## Pleurotus ostreatus PLEOSDRAFT_1057271 – 40S ribosomal protein S15 [A0A067NFH4]

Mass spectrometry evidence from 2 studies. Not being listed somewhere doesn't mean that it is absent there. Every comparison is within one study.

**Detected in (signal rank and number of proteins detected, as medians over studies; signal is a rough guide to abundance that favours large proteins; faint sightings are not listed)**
• cultured cells; rank 94 of 3500 (2 studies)

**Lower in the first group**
• Pleurotus ostreatus mycelium grown in submerged culture | xylose only vs glucose only as carbon source | 1.9x (n=2)
• Pleurotus ostreatus mycelium grown in submerged culture | 30% glucose/70% xylose vs glucose only as carbon source | 1.8x (n=2)